== CHK kinase-like domain-containing protein (C50F4.1), Caenorhabditis elegans ==

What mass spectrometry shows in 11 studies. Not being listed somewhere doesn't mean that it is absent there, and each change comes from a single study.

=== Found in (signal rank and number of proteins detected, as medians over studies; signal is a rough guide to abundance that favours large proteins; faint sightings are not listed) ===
- intestine — no. 1100 of 2100 (1 study)
- whole animal — no. 2200 of 5500 (2 studies, 1800 to 2700)
- young adult — no. 2700 of 5200 (2 studies, 1700 to 3600)
- whole body — no. 2900 of 5100 (3 studies, 2900 to 3000)
- whole organism — no. 3100 of 5200 (2 studies, 2800 to 3400)

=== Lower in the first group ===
- added Hsp17 vs no added chaperone, in soluble fraction of lysate from non-synchronized hsp-17 deletion Caenorhabditis elegans heated at 37 °C: 1.7× (n=4)
- cisplatin (300 ug/ml, 6 h) vs untreated, in sek-1 mutants, in 1-day-old adult Caenorhabditis elegans sek-1 mutant worms: 1.3× (n=4)

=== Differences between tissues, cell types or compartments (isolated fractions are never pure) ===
- gonad vs intestine, single-worm tissue, in Caenorhabditis elegans: quantified only in intestine, 1 worm (n=6)
- gonad vs intestine, in Caenorhabditis elegans: quantified only in intestine (n=3)